== Caenorhabditis elegans dpy-22, Mediator of RNA polymerase II transcription subunit 12 ==

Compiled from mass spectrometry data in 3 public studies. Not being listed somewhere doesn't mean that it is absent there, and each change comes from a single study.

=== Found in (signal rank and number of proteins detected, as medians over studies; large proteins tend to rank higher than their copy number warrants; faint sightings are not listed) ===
larva — #1700 of 3300 (1 study)
young adult — #2500 of 5400 (1 study)

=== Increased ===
ufd-3 mutant vs wild type — whole Caenorhabditis elegans worms — 2.5× (n=3)

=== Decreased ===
cisplatin (300 ug/ml, 6 h) vs untreated — 1-day-old adult Caenorhabditis elegans wild-type worms — 1.8× (n=4)